# EIF3D, Eukaryotic translation initiation factor 3 subunit D, Sus scrofa

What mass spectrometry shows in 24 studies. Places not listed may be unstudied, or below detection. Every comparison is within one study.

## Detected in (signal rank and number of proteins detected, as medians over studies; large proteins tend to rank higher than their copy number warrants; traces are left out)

- pituitary gland	rank 540 of 6400 (1 study)
- IPEC-J2 cells	rank 400 of 2000 (1 study)
- IPEC-J2 cells (Sus scrofa with Salmonella enterica)	rank 480 of 2100 (1 study)
- peripheral blood mononuclear cells	rank 680 of 2800 (1 study)
- anterior pituitary cells	rank 1100 of 6400 (1 study)
- stomach pylorus	rank 890 of 3000 (1 study)
- jejunum	rank 980 of 3500 (1 study)
- pancreas	rank 1300 of 6000 (1 study)
- lung	rank 940 of 2800 (2 studies, 310 to 1600)
- left ventricle	rank 1300 of 5000 (1 study)
- left atrium	rank 1300 of 5200 (1 study)
- cecum	rank 1100 of 3500 (1 study)
- right ventricle	rank 1300 of 5000 (1 study)
- endometrium	rank 1400 of 5100 (1 study)
- right atrium	rank 1400 of 5200 (1 study)
- airway leukocytes	rank 970 of 2400 (1 study)
- liver	rank 1200 of 3700 (2 studies, 1200 to 1300)
- granulosa cells	rank 1200 of 3700 (2 studies, 560 to 1900)
- stomach fundus	rank 1000 of 2400 (1 study)
- longissimus dorsi muscle	rank 1600 of 5100 (1 study)
- kidney	rank 1300 of 3300 (1 study)
- lung	rank 1800 of 6100 (1 study)
- lung upper lobe	rank 1300 of 2900 (1 study)
- ileum	rank 1300 of 3300 (1 study)
- lung lower lobe	rank 1300 of 3200 (1 study)
- breast	rank 1200 of 2200 (1 study)
- artery	rank 1200 of 2100 (1 study)
- duodenum	rank 1700 of 3500 (1 study)
- caudate nucleus	rank 2100 of 5100 (1 study)
- heart left ventricle	rank 1800 of 3500 (1 study)
- fermented sausage (Sus scrofa with Lactococcus lactis)	rank 1300 of 1900 (1 study)
- cerebral cortex	rank 2100 of 4600 (1 study)
- proximal colon	rank 1900 of 3500 (1 study)
- skeletal muscle	rank 1900 of 3000 (1 study)
- distal colon	rank 2200 of 3200 (1 study)